QKI (KH domain-containing RNA-binding protein QKI) in Bos taurus

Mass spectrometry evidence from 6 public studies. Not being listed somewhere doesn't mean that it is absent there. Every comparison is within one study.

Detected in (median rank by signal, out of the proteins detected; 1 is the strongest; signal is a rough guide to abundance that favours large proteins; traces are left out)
- testis	rank 920 of 4400 (1 study)
- myoblasts	rank 1300 of 4800 (1 study)
- granulosa cells	rank 1900 of 4100 (1 study)
- arcuate nucleus	rank 2200 of 4300 (1 study)
- kidney	rank 3500 of 5200 (1 study)

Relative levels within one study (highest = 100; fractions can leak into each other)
- endometrium decellularized extracellular matrix 100, ovarian medulla decellularized extracellular matrix 58, ovarian cortex decellularized extracellular matrix 55, oviduct decellularized extracellular matrix 50

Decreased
- primary bovine myoblast lines derived from skeletal muscle and expanded in culture; conventional differentiation medium vs undifferentiated myoblasts in myoblast medium: 1.7× (n=2)

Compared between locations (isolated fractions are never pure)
- Bos taurus decellularized extracellular matrix; endometrium vs oviduct: 2× higher (n=10)